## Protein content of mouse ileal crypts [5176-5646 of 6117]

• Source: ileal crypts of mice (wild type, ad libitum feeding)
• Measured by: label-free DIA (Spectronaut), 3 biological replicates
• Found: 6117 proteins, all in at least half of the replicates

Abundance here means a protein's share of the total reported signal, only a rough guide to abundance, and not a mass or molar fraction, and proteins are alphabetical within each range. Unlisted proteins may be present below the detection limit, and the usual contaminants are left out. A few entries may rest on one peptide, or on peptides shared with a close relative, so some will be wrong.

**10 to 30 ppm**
Symbol,Accession,Protein
Actr8,Q8R2S9,Actin-related protein 8
Aftph,Q80WT5,Aftiphilin
Agmo,Q8BS35,Alkylglycerol monooxygenase
Akt1,P31750,RAC-alpha serine/threonine-protein kinase
Aldh7a1,Q9DBF1,Alpha-aminoadipic semialdehyde dehydrogenase
Alkbh5,Q3TSG4,RNA demethylase ALKBH5
Alkbh7,Q9D6Z0,"Alpha-ketoglutarate-dependent dioxygenase alkB homolog 7, mitochondrial"
Ampd2,Q9DBT5,AMP deaminase 2
Arf1,P84078,ADP-ribosylation factor 1
Arhgap32,Q811P8,Rho GTPase-activating protein 32
Arhgef12,Q8R4H2,Rho guanine nucleotide exchange factor 12
Armh3,Q6PD19,Armadillo-like helical domain-containing protein 3
B4galt3,Q91YY2,"Beta-1,4-galactosyltransferase 3"
Brd3,Q8K2F0,Bromodomain-containing protein 3
Brd7,O88665,Bromodomain-containing protein 7
C3,P01027,Complement C3
Cand2,Q6ZQ73,Cullin-associated NEDD8-dissociated protein 2
Ccl6,P27784,C-C motif chemokine 6
Cdc27,A2A6Q5,Cell division cycle protein 27 homolog
Cdc42se1,Q8BHL7,CDC42 small effector protein 1
Cdkn1b,P46414,Cyclin-dependent kinase inhibitor 1B
Cep170b,Q80U49,Centrosomal protein of 170 kDa protein B
Ces1e,Q64176,Carboxylesterase 1E
Cfap298,Q8BL95,Cilia- and flagella-associated protein 298
Cip2a,Q8BWY9,Protein CIP2A
Cks1b,P61025,Cyclin-dependent kinases regulatory subunit 1
Cldnd1,Q9CQX5,Claudin domain-containing protein 1
Clic6,Q8BHB9,Chloride intracellular channel protein 6
Cmss1,Q9CZT6,Protein CMSS1
Cnst,Q8CBC4,Consortin
Coa8,Q9CQW7,Cytochrome c oxidase assembly factor 8
Commd8,Q9CZG3,COMM domain-containing protein 8
Coq8b,Q566J8,"Atypical kinase COQ8B, mitochondrial"
Cox10,Q8CFY5,"Protoheme IX farnesyltransferase, mitochondrial"
Cst8,P32766,Cystatin-8
Ctcf,Q61164,Transcriptional repressor CTCF
Ctu1,Q99J10,Cytoplasmic tRNA 2-thiolation protein 1
Ctu2,Q3U308,Cytoplasmic tRNA 2-thiolation protein 2
Cyb561d2,Q9WUE3,Transmembrane reductase CYB561D2
Cyth2,P63034,Cytohesin-2
Ddx24,Q9ESV0,ATP-dependent RNA helicase DDX24
Defa2,P28309,Alpha-defensin 2
Dgcr8,Q9EQM6,Microprocessor complex subunit DGCR8
Dhrs3,O88876,Short-chain dehydrogenase/reductase 3
Dhx33,Q80VY9,ATP-dependent RNA helicase DHX33
Dhx40,Q6PE54,Probable ATP-dependent RNA helicase DHX40
Diaph2,O70566,Protein diaphanous homolog 2
Dicer1,Q8R418,Endoribonuclease Dicer
Dip2b,Q3UH60,Disco-interacting protein 2 homolog B
Dnlz,Q9D113,DNL-type zinc finger protein
Dock10,Q8BZN6,Dedicator of cytokinesis protein 10
Eef2k,O08796,Eukaryotic elongation factor 2 kinase
Efna1,P52793,Ephrin-A1
Ehbp1l1,Q99MS7,EH domain-binding protein 1-like protein 1
Eif4g3,Q80XI3,Eukaryotic translation initiation factor 4 gamma 3
Eml3,Q8VC03,Echinoderm microtubule-associated protein-like 3
Epb41l1,Q9Z2H5,Band 4.1-like protein 1
Ercc6l,Q8BHK9,DNA excision repair protein ERCC-6-like
Eri3,Q8C460,ERI1 exoribonuclease 3
Faim,Q9WUD8,Fas apoptotic inhibitory molecule 1
Fbxw11,Q5SRY7,F-box/WD repeat-containing protein 11
Flot2,Q60634,Flotillin-2
Fmnl1,Q9JL26,Formin-like protein 1
Foxred1,Q3TQB2,FAD-dependent oxidoreductase domain-containing protein 1
Fsaf1,Q8CIL4,40S small subunit processome assembly factor 1
Galc,P54818,Galactocerebrosidase
Gcc1,Q9D4H2,GRIP and coiled-coil domain-containing protein 1
Gde1,Q9JL56,Glycerophosphodiester phosphodiesterase 1
Gdpd2,Q9ESM6,Glycerophosphoinositol inositolphosphodiesterase GDPD2
Gemin6,Q9CX53,Gem-associated protein 6
Ghdc,Q99J23,GH3 domain-containing protein
Gse1,Q3U3C9,Genetic suppressor element 1
Gtf2h2,Q9JIB4,General transcription factor IIH subunit 2
Gtf3c2,Q8BL74,General transcription factor 3C polypeptide 2
H2ax,P27661,Histone H2AX
Hcls1,P49710,Hematopoietic lineage cell-specific protein
Hdac6,Q9Z2V5,Protein deacetylase HDAC6
Heatr3,Q8BQM4,HEAT repeat-containing protein 3
Hebp1,Q9R257,Heme-binding protein 1
Herc4,Q6PAV2,Probable E3 ubiquitin-protein ligase HERC4
Hmgcs2,P54869,"Hydroxymethylglutaryl-CoA synthase, mitochondrial"
Hsd17b13,Q8VCR2,17-beta-hydroxysteroid dehydrogenase 13
Hsd3b3,P26150,3 beta-hydroxysteroid dehydrogenase/Delta 5-->4-isomerase type 3
Igh-VJ558,P01758,Ig heavy chain V region 108A
Ikbkg,O88522,NF-kappa-B essential modulator
Impdh1,P50096,Inosine-5'-monophosphate dehydrogenase 1
Incenp,Q9WU62,Inner centromere protein
Ing2,Q9ESK4,Inhibitor of growth protein 2
Ino80,Q6ZPV2,Chromatin-remodeling ATPase INO80
Ints10,Q8K2A7,Integrator complex subunit 10
Ipo11,Q8K2V6,Importin-11
Ipo8,Q7TMY7,Importin-8
Itsn1,Q9Z0R4,Intersectin-1
Kalrn,A2CG49,Kalirin
Kat8,Q9D1P2,Histone acetyltransferase KAT8
Kcmf1,Q80UY2,E3 ubiquitin-protein ligase KCMF1
Kif13a,Q9EQW7,Kinesin-like protein KIF13A
Kif15,Q6P9L6,Kinesin-like protein KIF15
Kif20b,Q80WE4,Kinesin-like protein KIF20B
Kmt5c,Q6Q783,Histone-lysine N-methyltransferase KMT5C
Lin9,Q8C735,Protein lin-9 homolog
Lnx1,O70263,E3 ubiquitin-protein ligase LNX
Lpxn,Q99N69,Leupaxin
Lrch3,Q8BVU0,DISP complex protein LRCH3
Ly6a,P05533,Lymphocyte antigen 6A-2/6E-1
Magi1,Q6RHR9,"Membrane-associated guanylate kinase, WW and PDZ domain-containing protein 1"
Map2k7,Q8CE90,Dual specificity mitogen-activated protein kinase kinase 7
Marcksl1,P28667,MARCKS-related protein
Marveld2,Q3UZP0,MARVEL domain-containing protein 2
Max,P28574,Protein max
Med17,Q8VCD5,Mediator of RNA polymerase II transcription subunit 17
Med23,Q80YQ2,Mediator of RNA polymerase II transcription subunit 23
Mif4gd,Q3UBZ5,MIF4G domain-containing protein
Miga2,Q8BK03,Mitoguardin 2
Mios,Q8VE19,GATOR2 complex protein MIOS
Mlx,O08609,Max-like protein X
Mppe1,Q80XL7,Metallophosphoesterase 1
Naa16,Q9DBB4,"N-alpha-acetyltransferase 16, NatA auxiliary subunit"
Naa30,Q8CES0,N-alpha-acetyltransferase 30
Ncdn,Q9Z0E0,Neurochondrin
Ndfip2,Q91ZP6,NEDD4 family-interacting protein 2
Nktr,P30415,NK-tumor recognition protein
Noa1,Q9JJG9,Nitric oxide-associated protein 1
Nsun4,Q9CZ57,5-cytosine rRNA methyltransferase NSUN4
Oasl2,Q9Z2F2,2'-5'-oligoadenylate synthase-like protein 2
Ovca2,Q9D7E3,Esterase OVCA2
Paip1,Q8VE62,Polyadenylate-binding protein-interacting protein 1
Pank3,Q8R2W9,Pantothenate kinase 3
Parl,Q5XJY4,"Presenilin-associated rhomboid-like protein, mitochondrial"
Pbxip1,Q3TVI8,Pre-B-cell leukemia transcription factor-interacting protein 1
Pclaf,Q9CQX4,PCNA-associated factor
Pex7,P97865,Peroxisomal targeting signal 2 receptor
Pfkfb2,P70265,"6-phosphofructo-2-kinase/fructose-2,6-bisphosphatase 2"
Pias1,O88907,E3 SUMO-protein ligase PIAS1
Pigb,Q9JJQ0,"GPI alpha-1,2-mannosyltransferase 3"
Pinx1,Q9CZX5,PIN2/TERF1-interacting telomerase inhibitor 1
Pip4k2c,Q91XU3,Phosphatidylinositol 5-phosphate 4-kinase type-2 gamma
Pir,Q9D711,Pirin
Pla2g10,Q9QXX3,Group 10 secretory phospholipase A2
Pla2g12a,Q9EPR2,Group XIIA secretory phospholipase A2
Pld2,P97813,Phospholipase D2
Plek2,Q9WV52,Pleckstrin-2
Plekhf1,Q3TB82,Pleckstrin homology domain-containing family F member 1
Plscr3,Q9JIZ9,Phospholipid scramblase 3
Ppl,Q9R269,Periplakin
Prim1,P20664,DNA primase small subunit
Prkdc,P97313,DNA-dependent protein kinase catalytic subunit
Ptcd1,Q8C2E4,"Pentatricopeptide repeat-containing protein 1, mitochondrial"
Ptpn12,P35831,Tyrosine-protein phosphatase non-receptor type 12
Ptprg,Q05909,Receptor-type tyrosine-protein phosphatase gamma
Pum2,Q80U58,Pumilio homolog 2
Q8VE95,Q8VE95,UPF0598 protein C8orf82 homolog
Q91Z58,Q91Z58,Uncharacterized protein C6orf132 homolog
Q9CWB7,Q9CWB7,Glutaredoxin-like protein C5orf63 homolog
Rab33b,O35963,Ras-related protein Rab-33B
Rabgap1l,A6H6A9,Rab GTPase-activating protein 1-like
Ralgapa2,A3KGS3,Ral GTPase-activating protein subunit alpha-2
Ranbp10,Q6VN19,Ran-binding protein 10
Rbm19,Q8R3C6,Probable RNA-binding protein 19
Rims1,Q99NE5,Regulating synaptic membrane exocytosis protein 1
Ring1,O35730,E3 ubiquitin-protein ligase RING1
Riok3,Q9DBU3,Serine/threonine-protein kinase RIO3
Rnase1,P00683,Ribonuclease pancreatic
Rpap3,Q9D706,RNA polymerase II-associated protein 3
Rprd2,Q6NXI6,Regulation of nuclear pre-mRNA domain-containing protein 2
Rps19bp1,Q8C6B9,Active regulator of SIRT1
Rsrc1,Q9DBU6,Serine/Arginine-related protein 53
Rtf2,Q99K95,Replication termination factor 2
S100a1,P56565,Protein S100-A1
Sap30,O88574,Histone deacetylase complex subunit SAP30
Scaf1,Q5U4C3,"Splicing factor, arginine/serine-rich 19"
Scml4,Q80VG1,Sex comb on midleg-like protein 4
Sh2d4a,Q9D7V1,SH2 domain-containing protein 4A
Sh3gl2,Q62420,Endophilin-A1
Slc2a1,P17809,"Solute carrier family 2, facilitated glucose transporter member 1"
Smg6,P61406,Telomerase-binding protein EST1A
Smim8,Q9CQQ0,Small integral membrane protein 8
Stag1,Q9D3E6,Cohesin subunit SA-1
Strn4,P58404,Striatin-4
Sumf2,Q8BPG6,Inactive C-alpha-formylglycine-generating enzyme 2
Taf3,Q5HZG4,Transcription initiation factor TFIID subunit 3
Taf9,Q8VI33,Transcription initiation factor TFIID subunit 9
Tarbp2,P97473,RISC-loading complex subunit TARBP2
Tbc1d20,Q9D9I4,TBC1 domain family member 20
Tefm,Q5SSK3,"Transcription elongation factor, mitochondrial"
Tgfb1i1,Q62219,Transforming growth factor beta-1-induced transcript 1 protein
Tgoln1/Tgoln2,Q62313,Trans-Golgi network integral membrane protein 1
Them6,Q80ZW2,Protein THEM6
Thnsl1,Q8BH55,Threonine synthase-like 1
Tlr3,Q99MB1,Toll-like receptor 3
Tmem102,Q3UPR7,Transmembrane protein 102
Tmem41a,Q9D8U2,Transmembrane protein 41A
Tnpo2,Q99LG2,Transportin-2
Tnrc6b,Q8BKI2,Trinucleotide repeat-containing gene 6B protein
Tomm40l,Q9CZR3,Mitochondrial import receptor subunit TOM40B
Tprg1l,Q9DBS2,Tumor protein p63-regulated gene 1-like protein
Traf4,Q61382,TNF receptor-associated factor 4
Trappc12,Q8K2L8,Trafficking protein particle complex subunit 12
Trex1,Q91XB0,Three-prime repair exonuclease 1
Trim33,Q99PP7,E3 ubiquitin-protein ligase TRIM33
Trir,Q9D735,Telomerase RNA component interacting RNase
Trub2,Q91WG3,"Pseudouridylate synthase TRUB2, mitochondrial"
Tspan7,Q62283,Tetraspanin-7
Ttyh3,Q6P5F7,Protein tweety homolog 3
Txndc11,Q8K2W3,Thioredoxin domain-containing protein 11
Ube2j2,Q6P073,Ubiquitin-conjugating enzyme E2 J2
Ubr2,Q6WKZ8,E3 ubiquitin-protein ligase UBR2
Ugt1a6,Q64435,UDP-glucuronosyltransferase 1A6
Usp8,Q80U87,Ubiquitin carboxyl-terminal hydrolase 8
Uxs1,Q91XL3,UDP-glucuronic acid decarboxylase 1
Wdr37,Q8CBE3,WD repeat-containing protein 37
Ydjc,Q14BV6,Carbohydrate deacetylase
Yju2,Q9D6J3,Splicing factor YJU2
Zcchc9,Q8R1J3,Zinc finger CCHC domain-containing protein 9
Zfyve21,Q8VCM3,Zinc finger FYVE domain-containing protein 21
Zmym2,Q9CU65,Zinc finger MYM-type protein 2
Zmynd11,Q8R5C8,Zinc finger MYND domain-containing protein 11
Znf512,Q69Z99,Zinc finger protein 512
Znf592,Q8BHZ4,Zinc finger protein 592

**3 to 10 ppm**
Symbol,Accession,Description
Ablim1,Q8K4G5,Actin-binding LIM protein 1
Actr5,Q80US4,Actin-related protein 5
Acvr1b,Q61271,Activin receptor type-1B
Adcy6,Q01341,Adenylate cyclase type 6
Agfg2,Q80WC7,Arf-GAP domain and FG repeat-containing protein 2
Ahsa2,Q8N9S3,Activator of 90 kDa heat shock protein ATPase homolog 2
Akr1b8,P45377,Aldose reductase-related protein 2
Aktip,Q64362,AKT-interacting protein
Ambp,Q07456,Protein AMBP
Anapc5,Q8BTZ4,Anaphase-promoting complex subunit 5
Ankle2,Q6P1H6,Ankyrin repeat and LEM domain-containing protein 2
Ankrd28,Q505D1,Serine/threonine-protein phosphatase 6 regulatory ankyrin repeat subunit A
Aoc3,O70423,Amine oxidase [copper-containing] 3
Ap5z1,Q3U829,AP-5 complex subunit zeta-1
Arap1,Q4LDD4,"Arf-GAP with Rho-GAP domain, ANK repeat and PH domain-containing protein 1"
Arfgef2,A2A5R2,Brefeldin A-inhibited guanine nucleotide-exchange protein 2
Arhgap21,Q6DFV3,Rho GTPase-activating protein 21
Arhgef2,Q60875,Rho guanine nucleotide exchange factor 2
Asap2,Q7SIG6,"Arf-GAP with SH3 domain, ANK repeat and PH domain-containing protein 2"
Atf7,Q8R0S1,Cyclic AMP-dependent transcription factor ATF-7
Atf7ip,Q7TT18,Activating transcription factor 7-interacting protein 1
Atpaf1,Q811I0,ATP synthase mitochondrial F1 complex assembly factor 1
Atxn10,P28658,Ataxin-10
Aurkb,O70126,Aurora kinase B
Bin1,O08539,Myc box-dependent-interacting protein 1
Bmal1,Q9WTL8,Basic helix-loop-helix ARNT-like protein 1
Borcs7,Q9CRC6,BLOC-1-related complex subunit 7
Cars2,Q8BYM8,"Probable cysteine--tRNA ligase, mitochondrial"
Ccdc137,Q8R0K4,Coiled-coil domain-containing protein 137
Ccdc68,Q8BVC4,Coiled-coil domain-containing protein 68
Cdc42bpg,Q80UW5,Serine/threonine-protein kinase MRCK gamma
Cdx1,P18111,Homeobox protein CDX-1
Cetn3,O35648,Centrin-3
Champ1,Q8K327,Chromosome alignment-maintaining phosphoprotein 1
Chd1l,Q9CXF7,Chromodomain-helicase-DNA-binding protein 1-like
Chek1,O35280,Serine/threonine-protein kinase Chk1
Chm,Q9QXG2,Rab proteins geranylgeranyltransferase component A 1
Chtf18,Q8BIW9,Chromosome transmission fidelity protein 18 homolog
Clip1,Q922J3,CAP-Gly domain-containing linker protein 1
Clk3,O35492,Dual specificity protein kinase CLK3
Clu,Q06890,Clusterin
Coil,Q5SU73,Coilin
Commd1,Q8K4M5,COMM domain-containing protein 1
Cul4a,Q3TCH7,Cullin-4A
Cul4b,A2A432,Cullin-4B
Daam1,Q8BPM0,Disheveled-associated activator of morphogenesis 1
Dapk3,O54784,Death-associated protein kinase 3
Dgka,O88673,Diacylglycerol kinase alpha
Dgke,Q9R1C6,Diacylglycerol kinase epsilon
Dnajc24,Q91ZF0,DnaJ homolog subfamily C member 24
Dock6,Q8VDR9,Dedicator of cytokinesis protein 6
Dock8,Q8C147,Dedicator of cytokinesis protein 8
Dohh,Q99LN9,Deoxyhypusine hydroxylase
Dpagt1,P42867,UDP-N-acetylglucosamine--dolichyl-phosphate N-acetylglucosaminephosphotransferase
Dpcd,Q8BPA8,Protein DPCD
Drap1,Q9D6N5,Dr1-associated corepressor
Echdc3,Q9D7J9,"Enoyl-CoA hydratase domain-containing protein 3, mitochondrial"
Eef1akmt1,Q9CY45,EEF1A lysine methyltransferase 1
Efemp1,Q8BPB5,EGF-containing fibulin-like extracellular matrix protein 1
Egfr,Q01279,Epidermal growth factor receptor
Ehmt2,Q9Z148,Histone-lysine N-methyltransferase EHMT2
Elac2,Q80Y81,Zinc phosphodiesterase ELAC protein 2
Elf2,Q9JHC9,ETS-related transcription factor Elf-2
Enpp3,Q6DYE8,Ectonucleotide pyrophosphatase/phosphodiesterase family member 3
Ep300,B2RWS6,Histone acetyltransferase p300
Epha1,Q60750,Ephrin type-A receptor 1
Exd2,Q8VEG4,Exonuclease 3'-5' domain-containing protein 2
Exoc6b,A6H5Z3,Exocyst complex component 6B
Fam118b,Q8C569,Protein FAM118B
Fam76b,Q80XP8,Protein FAM76B
Fbxo6,Q9QZN4,F-box only protein 6
Fgfr1op2,Q9CRA9,FGFR1 oncogene partner 2 homolog
Fhip1b,Q3U2I3,FHF complex subunit HOOK-interacting protein 1B
Fhl1,P97447,Four and a half LIM domains protein 1
Flot1,O08917,Flotillin-1
Fntb,Q8K2I1,Protein farnesyltransferase subunit beta
Focad,A2AKG8,Focadhesin
Gbp5,Q8CFB4,Guanylate-binding protein 5
Ghrl,Q9EQX0,Appetite-regulating hormone
Gimap1,P70224,GTPase IMAP family member 1
Gimd1,E9PW74,GTPase IMAP family member GIMD1
Gnao1,P18872,Guanine nucleotide-binding protein G(o) subunit alpha
Gpalpp1,Q69ZC8,GPALPP motifs-containing protein 1
Gpr180,Q8BPS4,Integral membrane protein GPR180
Grem1/Grem2,O70326,Gremlin-1
Grk6,O70293,G protein-coupled receptor kinase 6
Gtf2e1,Q9D0D5,General transcription factor IIE subunit 1
Gtf2h3,Q8VD76,General transcription factor IIH subunit 3
Herpud2,Q9JJC9,Homocysteine-responsive endoplasmic reticulum-resident ubiquitin-like domain member 2 protein
Higd2a,Q9CQJ1,HIG1 domain family member 2A
Hirip3,Q8BLH7,HIRA-interacting protein 3
Ift20,Q61025,Intraflagellar transport protein 20 homolog
Il16,O54824,Pro-interleukin-16
Il18,P70380,Interleukin-18
Inpp4a,Q9EPW0,Inositol polyphosphate-4-phosphatase type I A
Ints2,Q80UK8,Integrator complex subunit 2
Isca1,Q9D924,"Iron-sulfur cluster assembly 1 homolog, mitochondrial"
Jmjd1c,Q69ZK6,Probable JmjC domain-containing histone demethylation protein 2C
Kcnk1,O08581,Potassium channel subfamily K member 1
Kctd10,Q922M3,BTB/POZ domain-containing adapter for CUL3-mediated RhoA degradation protein 3
Kdm2b,Q6P1G2,Lysine-specific demethylase 2B
Kdm6a,O70546,Lysine-specific demethylase 6A
Kif20a,P97329,Kinesin-like protein KIF20A
Lcor,Q6ZPI3,Ligand-dependent corepressor
Lef1/Tcf7/Tcf7l2,P27782,Lymphoid enhancer-binding factor 1
Liph,Q8CIV3,Lipase member H
Lpcat4,Q6NVG1,Lysophospholipid acyltransferase LPCAT4
Lrrc8d,Q8BGR2,Volume-regulated anion channel subunit LRRC8D
Ltv1,Q6NSQ7,Protein LTV1 homolog
Maco1,Q7TQE6,Macoilin
Maea,Q4VC33,E3 ubiquitin-protein transferase MAEA
Malsu1,Q9CWV0,Mitochondrial assembly of ribosomal large subunit protein 1
Maz,P56671,Myc-associated zinc finger protein
Med21,Q9CQ39,Mediator of RNA polymerase II transcription subunit 21
Med6,Q921D4,Mediator of RNA polymerase II transcription subunit 6
Mettl17,Q3U2U7,"Ribosome assembly protein METTL17, mitochondrial"
Mical2,Q8BML1,[F-actin]-monooxygenase MICAL2
Mmtag2,Q99LX5,Multiple myeloma tumor-associated protein 2 homolog
Morf4l1,P60762,Mortality factor 4-like protein 1
Mrm3,Q5ND52,"rRNA methyltransferase 3, mitochondrial"
Mrpl1,Q99N96,Large ribosomal subunit protein uL1m
Mthfs,Q9D110,5-formyltetrahydrofolate cyclo-ligase
Mtmr7,Q9Z2C9,Phosphatidylinositol-3-phosphate phosphatase MTMR7
Mtrf1,Q8K126,"Peptide chain release factor 1, mitochondrial"
Myo1g,Q5SUA5,Unconventional myosin-Ig
Naa38,Q9D2U5,"N-alpha-acetyltransferase 38, NatC auxiliary subunit"
Naf1,Q3UMQ8,H/ACA ribonucleoprotein complex non-core subunit NAF1
Ndel1,Q9ERR1,Nuclear distribution protein nudE-like 1
Ndor1,A2AI05,NADPH-dependent diflavin oxidoreductase 1
Ndufaf6,A2AIL4,"NADH dehydrogenase (ubiquinone) complex I, assembly factor 6"
Nedd1,P33215,Protein NEDD1
Nfatc2ip,O09130,NFATC2-interacting protein
Ngef,Q8CHT1,Ephexin-1
Nhsl1,Q8CAF4,NHS-like protein 1
Nkap,Q9D0F4,NF-kappa-B-activating protein
Nlrc4,Q3UP24,NLR family CARD domain-containing protein 4
Noxa1,Q8CJ00,NADPH oxidase activator 1
Npl,Q9DCJ9,N-acetylneuraminate lyase
Nrbp1,Q99J45,Nuclear receptor-binding protein
Nsd2,Q8BVE8,Histone-lysine N-methyltransferase NSD2
Nudt7,Q99P30,Peroxisomal coenzyme A diphosphatase NUDT7
Nusap1,Q9ERH4,Nucleolar and spindle-associated protein 1
Oard1,Q8R5F3,ADP-ribose glycohydrolase OARD1
Ogfod3,Q9D136,2-oxoglutarate and iron-dependent oxygenase domain-containing protein 3
Oma1,Q9D8H7,"Metalloendopeptidase OMA1, mitochondrial"
Osbpl11,Q8CI95,Oxysterol-binding protein-related protein 11
Osbpl9,A2A8Z1,Oxysterol-binding protein-related protein 9
P18525,P18525,Ig heavy chain V region 5-84
Pan2,Q8BGF7,PAN2-PAN3 deadenylation complex catalytic subunit Pan2
Paxip1,Q6NZQ4,PAX-interacting protein 1
Pcif1,P59114,mRNA (2'-O-methyladenosine-N(6)-)-methyltransferase
Pgm2l1,Q8CAA7,"Glucose 1,6-bisphosphate synthase"
Phax,Q9JJT9,Phosphorylated adapter RNA export protein
Phc2,Q9QWH1,Polyhomeotic-like protein 2
Pik3r1,P26450,Phosphatidylinositol 3-kinase regulatory subunit alpha
Plekhg6,Q8R0J1,Pleckstrin homology domain-containing family G member 6
Ppil2,Q9D787,RING-type E3 ubiquitin-protein ligase PPIL2
Ppp3r1,Q63810,Calcineurin subunit B type 1
Prepl,Q8C167,Prolyl endopeptidase-like
Prim2,P33610,DNA primase large subunit
Prss30,Q9QYZ9,Serine protease 30
Ptrhd1,D3Z4S3,Putative peptidyl-tRNA hydrolase PTRHD1
Pyhin1,Q8BV49,Pyrin and HIN domain-containing protein 1
Q8K039,Q8K039,Uncharacterized protein KIAA1143 homolog
Q8R3Y5,Q8R3Y5,Uncharacterized protein C19orf47 homolog
Q9CYI0,Q9CYI0,Protein Njmu-R1
Rab11fip3,Q8CHD8,Rab11 family-interacting protein 3
Rabl6,Q5U3K5,Rab-like protein 6
Ralgps2,Q9ERD6,Ras-specific guanine nucleotide-releasing factor RalGPS2
Rasa3,Q60790,Ras GTPase-activating protein 3
Rbm4,Q8C7Q4,RNA-binding protein 4
Rbms2,Q8VC70,"RNA-binding motif, single-stranded-interacting protein 2"
Rbp7,Q9EPC5,Retinoid-binding protein 7
Rgs3,Q9DC04,Regulator of G-protein signaling 3
Rhof,Q8BYP3,Rho-related GTP-binding protein RhoF
Rif1,Q6PR54,Telomere-associated protein RIF1
Rmnd5a,Q80YQ8,E3 ubiquitin-protein ligase RMND5A
Ror2,Q9Z138,Tyrosine-protein kinase transmembrane receptor ROR2
Rps6ka4,Q9Z2B9,Ribosomal protein S6 kinase alpha-4
Rrm2,P11157,Ribonucleoside-diphosphate reductase subunit M2
Rrp8,Q9DB85,Ribosomal RNA-processing protein 8
Rspry1,Q8BVR6,RING finger and SPRY domain-containing protein 1
Rwdd2b,Q99M03,RWD domain-containing protein 2B
S100a14,Q9D2Q8,Protein S100-A14
Samd9l,Q69Z37,Sterile alpha motif domain-containing protein 9-like
Scd2/Scd1/Scd3,P13011,Stearoyl-CoA desaturase 2
Sct,Q08535,Secretin
Scyl3,Q9DBQ7,Protein-associating with the carboxyl-terminal domain of ezrin
Sde2,Q8K1J5,Splicing regulator SDE2
Sdhaf1,Q3U276,"Succinate dehydrogenase assembly factor 1, mitochondrial"
Sdhaf4,Q8BTE0,"Succinate dehydrogenase assembly factor 4, mitochondrial"
Senp7,Q8BUH8,Sentrin-specific protease 7
Sgf29,Q9DA08,SAGA-associated factor 29
Sh2d7,Q8BI17,SH2 domain-containing protein 7
Sharpin,Q91WA6,Sharpin
Slc25a42,Q8R0Y8,Mitochondrial coenzyme A transporter SLC25A42
Slc25a45,Q8CFJ7,Solute carrier family 25 member 45
Slc27a1,Q60714,Long-chain fatty acid transport protein 1
Slc29a1,Q9JIM1,Equilibrative nucleoside transporter 1
Slc2a5,Q9WV38,"Solute carrier family 2, facilitated glucose transporter member 5"
Slc38a9,Q8BGD6,Neutral amino acid transporter 9
Slc6a6,O35316,Sodium- and chloride-dependent taurine transporter
Slc7a6os,Q7TPE5,Probable RNA polymerase II nuclear localization protein SLC7A6OS
Slx9,P58468,Ribosome biogenesis protein SLX9 homolog
Smtn,Q921U8,Smoothelin
Sowahc,Q8C0J6,Ankyrin repeat domain-containing protein SOWAHC
Sp110,Q8BVK9,Sp110 nuclear body protein
Spast,Q9QYY8,Spastin
Stap2,Q8R0L1,Signal-transducing adaptor protein 2
Stk10,O55098,Serine/threonine-protein kinase 10
Sumo3,Q9Z172,Small ubiquitin-related modifier 3
Susd2,Q9DBX3,Sushi domain-containing protein 2
Synrg,Q5SV85,Synergin gamma
Taf7,Q9R1C0,Transcription initiation factor TFIID subunit 7
Taok1,Q5F2E8,Serine/threonine-protein kinase TAO1
Tbc1d24,Q3UUG6,TBC1 domain family member 24
Tcaf2,Q921K8,TRPM8 channel-associated factor 2
Tcf20,Q9EPQ8,Transcription factor 20
Tecpr1,Q80VP0,Tectonin beta-propeller repeat-containing protein 1
Tfb2m,Q3TL26,"Dimethyladenosine transferase 2, mitochondrial"
Thap11,Q9JJD0,THAP domain-containing protein 11
Themis3,Q9CU24,Protein THEMIS3
Tinf2,Q9QXG9,TERF1-interacting nuclear factor 2
Tle1/Tle4,Q62440,Transducin-like enhancer protein 1
Tm2d2,Q8R0I4,TM2 domain-containing protein 2
Tmem129,Q8K304,E3 ubiquitin-protein ligase TM129
Tmem176b,Q9R1Q6,Transmembrane protein 176B
Tmem62,Q8BXJ9,Transmembrane protein 62
Tmem82,Q8R115,Transmembrane protein 82
Tmem9,Q9CR23,Proton-transporting V-type ATPase complex assembly regulator TMEM9
Tmub2,Q3V209,Transmembrane and ubiquitin-like domain-containing protein 2
Tnfaip8l3,Q3TBL6,Tumor necrosis factor alpha-induced protein 8-like protein 3
Tns4,Q8BZ33,Tensin-4
Tor2a,Q8R1J9,Torsin-2A
Tor3a,Q9ER38,Torsin-3A
Traf6,P70196,TNF receptor-associated factor 6
Trmt11,Q9CWH5,tRNA (guanine(10)-N(2))-methyltransferase TRMT11
Ttc4,Q8R3H9,Tetratricopeptide repeat protein 4
Ttc9c,Q810A3,Tetratricopeptide repeat protein 9C
Ubl7,Q91W67,Ubiquitin-like protein 7
Ubn1,Q4G0F8,Ubinuclein-1
Ubxn7,Q6P5G6,UBX domain-containing protein 7
Uqcc5,Q8C1Q6,Ubiquinol-cytochrome c reductase complex assembly factor 5
Uros,P51163,Uroporphyrinogen-III synthase
Usp25,P57080,Ubiquitin carboxyl-terminal hydrolase 25
Virma,A2AIV2,Protein virilizer homolog
Washc2,Q6PGL7,WASH complex subunit 2
Wdr59,Q8C0M0,GATOR2 complex protein WDR59
Wdr6,Q99ME2,tRNA (34-2'-O)-methyltransferase regulator WDR6
Znf280c,Q6P3Y5,Zinc finger protein 280C
Znf598,Q80YR4,E3 ubiquitin-protein ligase ZNF598
Zwint,Q9CQU5,Outer kinetochore KNL1 complex subunit ZWINT